# Calf articular cartilage explant secretome after a single compressive impact injury versus uninjured

Calf knee cartilage explants received a single unconfined compression to 50% strain at 100% per second on day 0, a model of joint trauma, and were cultured in serum-free medium. Their medium from days 4 to 20 was compared with that of uninjured explants from the same animals.

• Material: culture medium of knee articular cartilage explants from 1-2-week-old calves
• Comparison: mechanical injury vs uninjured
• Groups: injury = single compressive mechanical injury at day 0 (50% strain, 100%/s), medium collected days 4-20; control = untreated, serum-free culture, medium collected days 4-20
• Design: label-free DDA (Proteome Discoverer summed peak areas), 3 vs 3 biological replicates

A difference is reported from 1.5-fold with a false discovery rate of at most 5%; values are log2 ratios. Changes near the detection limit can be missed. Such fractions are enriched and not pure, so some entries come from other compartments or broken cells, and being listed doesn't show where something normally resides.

Of 456 proteins compared, 59 were higher and 59 lower in “injury” than in “control”.

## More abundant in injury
• INHBA Inhibin beta A chain	+3.7, 3/3 agree
• PENK Proenkephalin-A	+3.4, 3/3 agree
• SF3B2 Splicing factor 3b subunit 2	+3.0, 3/3 agree
• GDF6 Growth/differentiation factor 6	+2.9, 3/3 agree
• LMNB2 Uncharacterized protein	+2.5, 3/3 agree
• COPB2 Coatomer subunit beta'	+2.4, 3/3 agree
• IGFBP3 Insulin-like growth factor-binding protein 3	+2.4, 3/3 agree
• TNFRSF11B Tumor necrosis factor receptor superfamily member 11B	+2.4, 3/3 agree
• MMP3 Matrix metalloproteinase	+2.2, 3/3 agree
• CCDC80 CCDC80 protein	+2.2, 3/3 agree
• LMNB1 Uncharacterized protein	+2.1, 3/3 agree
• ANXA6 Annexin A6	+2.0, 3/3 agree
• APOD Apolipoprotein D	+2.0, 3/3 agree
• SEC22B SEC22 homolog B, vesicle trafficking protein (gene/pseudogene)	+1.8, 3/3 agree
• THBS2 Thrombospondin-2	+1.8, 3/3 agree
• HNRNPA3 Uncharacterized protein	+1.6, 3/3 agree
• H2AZ1 Histone H2A.Z	+1.6, 3/3 agree
• SEMA3C Semaphorin-3C	+1.5, 3/3 agree
• SERPINE1 Plasminogen activator inhibitor 1	+1.5, 3/3 agree
• RBMX RNA-binding motif protein, X chromosome	+1.5, 3/3 agree
• LGALS3 Galectin	+1.4, 3/3 agree
• PLAUR Urokinase plasminogen activator surface receptor	+1.4, 3/3 agree
• TNFRSF6B TNF receptor superfamily member 6b	+1.4, 3/3 agree
• CKAP4 Cytoskeleton associated protein 4	+1.4, 3/3 agree
• COL6A2 Collagen type VI alpha 2 chain	+1.4, 3/3 agree
• HIST1H2AC Histone H2A	+1.4, 3/3 agree
• NT5E 5'-nucleotidase	+1.3, 3/3 agree
• TMA7 Translation machinery-associated protein 7	+1.3, 3/3 agree
• CAPG Macrophage-capping protein	+1.3, 3/3 agree
• E1B9F6 Elongation factor 1-alpha	+1.3, 3/3 agree
• LMNA Lamin A/C	+1.3, 3/3 agree
• SERPINH1 Serpin H1	+1.3, 3/3 agree
• HIST1H2AJ Histone H2A	+1.3, 3/3 agree
• H1-3 Histone H1.3	+1.2, 3/3 agree
• FKBP9 Peptidyl-prolyl cis-trans isomerase FKBP9	+1.1, 3/3 agree
• GLG1 Golgi glycoprotein 1	+1.1, 3/3 agree
• FKBP10 Peptidyl-prolyl cis-trans isomerase FKBP10	+1.1, 3/3 agree
• BMP1 Metalloendopeptidase	+1.0, 3/3 agree
• ANXA1 Annexin	+1.0, 3/3 agree
• LOC531990 Histone H3	+0.9, 3/3 agree
• CLEC3B Tetranectin	+0.9, 3/3 agree
• DAG1 Dystroglycan	+0.9, 3/3 agree
• CYR61 Cysteine rich angiogenic inducer 61	+0.9, 3/3 agree
• FLNB Filamin B	+0.9, 3/3 agree
• PLOD2 PLOD2 protein	+0.8, 3/3 agree
• ANXA2 Annexin A2	+0.8, 3/3 agree
• HIST1H2BM Histone H2B	+0.8, 3/3 agree
• LOC100337407 Histone H4	+0.8, 3/3 agree
• HSPE1 10 kDa heat shock protein, mitochondrial	+0.8, 3/3 agree
• FN1 Embryo-specific fibronectin 1 transcript variant	+0.8, 3/3 agree
• COL6A1 Collagen type VI alpha 1 chain	+0.8, 3/3 agree
• ANXA8 Annexin A8	+0.7, 3/3 agree
• COL6A3 Collagen type VI alpha 3 chain	+0.7, 3/3 agree
• EZR Ezrin	+0.7, 3/3 agree
• PAM Peptidyl-glycine alpha-amidating monooxygenase	+0.7, 3/3 agree
• GAPDH Glyceraldehyde-3-phosphate dehydrogenase	+0.6, 3/3 agree
• RCN3 Reticulocalbin-3	+0.6, 3/3 agree
• HMGB1 High mobility group protein B1	+0.6, 3/3 agree

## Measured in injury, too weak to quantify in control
• CTSH Pro-cathepsin H	3/3 replicates

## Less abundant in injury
• PGM1 Phosphoglucomutase-1	-2.0, 3/3 agree
• ALDOC Fructose-bisphosphate aldolase	-1.9, 3/3 agree
• ABI3BP ABI family, member 3 (NESH) binding protein	-1.9, 3/3 agree
• SFPQ Splicing factor proline and glutamine rich	-1.8, 3/3 agree
• GSTM2 Uncharacterized protein	-1.7, 3/3 agree
• PGM3 Phosphoacetylglucosamine mutase	-1.7, 3/3 agree
• GDI1 Rab GDP dissociation inhibitor alpha	-1.6, 3/3 agree
• SERPINB1 Leukocyte elastase inhibitor	-1.5, 3/3 agree
• SCG5 Secretogranin V	-1.5, 3/3 agree
• LOC788457 Uncharacterized protein	-1.4, 3/3 agree
• F1N3L5 Uncharacterized protein	-1.4, 3/3 agree
• DBI Acyl-CoA-binding protein	-1.4, 3/3 agree
• CHRDL2 Chordin-like 2	-1.3, 3/3 agree
• ERP29 Endoplasmic reticulum resident protein 29	-1.3, 3/3 agree
• HDGF Hepatoma-derived growth factor	-1.3, 3/3 agree
• PARK7 Parkinson disease protein 7 homolog	-1.3, 3/3 agree
• DDAH1 N(G),N(G)-dimethylarginine dimethylaminohydrolase 1	-1.3, 3/3 agree
• FABP5 Fatty acid-binding protein 5	-1.2, 3/3 agree
• MDH1 Malate dehydrogenase, cytoplasmic	-1.2, 3/3 agree
• F1MNQ4 Superoxide dismutase	-1.2, 3/3 agree
• PEBP1 Phosphatidylethanolamine-binding protein 1	-1.2, 3/3 agree
• TALDO1 Transaldolase	-1.2, 3/3 agree
• PDIA4 Protein disulfide-isomerase A4	-1.1, 3/3 agree
• SRSF1 Serine/arginine-rich splicing factor 1	-1.1, 3/3 agree
• AKR1A1 Aldo-keto reductase family 1 member A1	-1.1, 3/3 agree
• ANP32A Acidic leucine-rich nuclear phosphoprotein 32 family member A	-1.1, 3/3 agree
• PTGDS Prostaglandin-H2 D-isomerase	-1.0, 3/3 agree
• F1MKS3 Uncharacterized protein	-1.0, 3/3 agree
• ME1 Malic enzyme	-1.0, 3/3 agree
• AK1 Adenylate kinase isoenzyme 1	-1.0, 3/3 agree
• NME2 Nucleoside diphosphate kinase B	-0.9, 3/3 agree
• HNRNPA1 Heterogeneous nuclear ribonucleoprotein A1	-0.9, 3/3 agree
• ST13 Heat shock 70kD protein binding protein	-0.9, 3/3 agree
• LOC786929 Large ribosomal subunit protein uL11	-0.9, 3/3 agree
• YWHAG 14-3-3 protein gamma	-0.9, 3/3 agree
• MFGE8 Lactadherin	-0.9, 3/3 agree
• CNMD Leukocyte cell-derived chemotaxin 1	-0.9, 3/3 agree
• EDIL3 EGF like repeats and discoidin domains 3	-0.9, 3/3 agree
• GANAB Glucosidase II alpha subunit	-0.9, 3/3 agree
• TPI1 Triosephosphate isomerase	-0.9, 3/3 agree
• TKT TKT protein	-0.9, 3/3 agree
• PDIA6 PDIA6 protein	-0.8, 3/3 agree
• LDHA L-lactate dehydrogenase A chain	-0.8, 3/3 agree
• PRKCSH Glucosidase 2 subunit beta	-0.8, 3/3 agree
• HNRNPA2B1 Heterogeneous nuclear ribonucleoproteins A2/B1	-0.8, 3/3 agree
• VCAN Versican core protein	-0.8, 3/3 agree
• GPI Glucose-6-phosphate isomerase	-0.8, 3/3 agree
• CALR CALR protein	-0.8, 3/3 agree
• GREM1 Gremlin	-0.8, 3/3 agree
• LDHB L-lactate dehydrogenase B chain	-0.7, 3/3 agree
• PRG4 Proteoglycan 4	-0.7, 3/3 agree
• YWHAE 14-3-3 protein epsilon	-0.7, 3/3 agree
• PLXDC2 Plexin domain containing 2	-0.7, 3/3 agree
• COL3A1 Collagen alpha-1(III) chain	-0.7, 3/3 agree
• MGP Matrix Gla protein	-0.7, 3/3 agree
• GALNT2 Polypeptide N-acetylgalactosaminyltransferase	-0.7, 3/3 agree
• CLU Clusterin	-0.6, 3/3 agree
• PGK1 Phosphoglycerate kinase 1	-0.6, 3/3 agree
• COL9A1 Collagen type IX alpha 1 chain	-0.6, 3/3 agree

Activin A (INHBA), proenkephalin, GDF6, IGFBP3 and MMP3 are released in larger amounts after injury. Nuclear proteins such as lamins B1 and B2, splicing factor 3b subunit 2 and histone H2A also increase, which may reflect damaged cells. Several cytosolic metabolic enzymes, including phosphoglucomutase-1, aldolase C and lactate dehydrogenases, are released less.